PKN2 (protein kinase C), Gallus gallus [E1BYS6]

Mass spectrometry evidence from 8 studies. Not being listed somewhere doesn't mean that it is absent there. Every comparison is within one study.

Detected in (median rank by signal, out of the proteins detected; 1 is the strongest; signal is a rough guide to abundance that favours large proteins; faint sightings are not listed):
DT40 cells [no. 1300 of 5100 (2 studies)]
bursa of Fabricius (Gallus gallus with Reticuloendotheliosis virus) [no. 1500 of 5600 (1 study)]
chondrogenic micromass culture [no. 1600 of 5900 (1 study)]
midbrain [no. 1900 of 5800 (1 study)]
embryonic fibroblasts [no. 1500 of 2300 (1 study)]
brain [no. 3300 of 6300 (1 study)]
liver [no. 3600 of 5300 (1 study)]